hsdR (Type I restriction enzyme endonuclease subunit), Staphylococcus aureus [A0A0H2XKA8]

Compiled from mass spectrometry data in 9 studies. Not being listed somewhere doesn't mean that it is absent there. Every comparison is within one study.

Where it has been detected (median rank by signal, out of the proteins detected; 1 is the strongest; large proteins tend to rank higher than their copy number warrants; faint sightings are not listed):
* cultured cells; #600 of 1300 (8 studies, middle half 500 to 660)

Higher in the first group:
* 16 h vs 3 h of growth [secreted proteins from Staphylococcus aureus USA300 LAC cultures grown in TSB]: 13x (n=4)
* growth in milk vs growth on BHI [Staphylococcus aureus JE2 (MRSA) cultures grown on agar]: 2x (n=5)
* growth in milk vs growth on bovine serum [Staphylococcus aureus JE2 (MRSA) cultures grown on agar]: 2.2x (n=5)

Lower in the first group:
* pooled human serum (2 h) vs RPMI 1640 medium (2 h) [Staphylococcus aureus strain BPH2819 cultured cells]: 2.2x (n=6)
* crizotinib (0.5x MIC, 1 h) vs untreated [S. aureus Newman cultured in TSB]: 1.7x (n=3)
* crizotinib (0.5x MIC, 2 h) vs untreated [S. aureus Newman cultured in TSB]: 1.6x (n=3)
* 500 µM 2,2-dipyridyl (6 h) vs untreated [Staphylococcus aureus USA300 LAC wild-type cells grown in TSB]: 1.5x (n=3)
* 6 µM L15 (5 h) vs DMSO [Staphylococcus aureus USA300 Lac (JE2) cells]: 1.6x (n=4)